== Pmm2 – Phosphomannomutase, Drosophila melanogaster [Q9VTZ6] ==

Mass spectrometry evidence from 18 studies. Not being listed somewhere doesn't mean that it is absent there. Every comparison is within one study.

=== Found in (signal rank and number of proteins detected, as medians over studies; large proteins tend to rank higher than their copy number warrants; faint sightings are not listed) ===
• S2R+ cells — rank 500 of 4200 (1 study)
• preblastoderm embryo extract — rank 690 of 2500 (1 study)
• prepupa — rank 1300 of 6900 (1 study)
• S2 cells (Drosophila melanogaster with Cricket paralysis virus) — rank 670 of 1400 (1 study)
• S2 cells — rank 680 of 1400 (1 study)
• whole body — rank 1300 of 4900 (2 studies, 1100 to 1600)
• midgut — rank 850 of 1900 (2 studies, 750 to 950)
• larva — rank 1500 of 5100 (2 studies, 890 to 2100)
• male accessory gland — rank 1000 of 1500 (1 study)
• head — rank 2000 of 4600 (4 studies, 660 to 2600)
• flight muscle — rank 1500 of 2200 (1 study)
• testis — rank 2700 of 5700 (1 study)

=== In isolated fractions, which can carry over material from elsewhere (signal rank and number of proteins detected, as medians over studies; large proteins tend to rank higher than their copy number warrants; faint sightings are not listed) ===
• L2-4 cells, cytoplasm — rank 300 of 3300 (1 study)
• L2-4 cells, membranes — rank 530 of 3900 (1 study)
• L2-4 cells, soluble nuclear extract — rank 760 of 3800 (1 study)
• L2-4 cells, chromatin — rank 730 of 3400 (1 study)

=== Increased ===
• P. entomophila infection (6 h) vs uninfected, in dissected guts of adult male Drosophila melanogaster: 1.6× (n=5)
• P. entomophila infection (16 h) vs uninfected, in dissected guts of adult male Drosophila melanogaster: 1.7× (n=5)
• P. entomophila infection (16 h) vs uninfected, in dissected guts of adult female Drosophila melanogaster: 2.4× (n=5)
• Fl(2)d knockdown vs lacZ control knockdown, in Drosophila S2R+ cells: 1.7× (n=4)
• RpS3 heterozygous mutant vs wild type, in wing imaginal discs of third-instar larvae of Drosophila melanogaster: 1.7× (n=3)